# hspa5.S (78 kDa glucose-regulated protein) in Xenopus laevis

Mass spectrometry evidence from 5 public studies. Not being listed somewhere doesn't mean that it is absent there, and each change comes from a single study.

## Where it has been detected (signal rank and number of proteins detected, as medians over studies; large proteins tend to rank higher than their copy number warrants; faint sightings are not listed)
• animal cap blastomeres  rank 130 of 740 (1 study)
• blastomeres  rank 73 of 100 (1 study)

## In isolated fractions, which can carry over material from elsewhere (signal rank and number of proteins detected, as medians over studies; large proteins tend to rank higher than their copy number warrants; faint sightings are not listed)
• egg extract, sucrose gradient fraction  rank 6 of 2000 (1 study)
• egg extract, chromatin  rank 130 of 460 (1 study)
• D11 blastomere, aspirated subcellular portion  rank 220 of 1200 (1 study)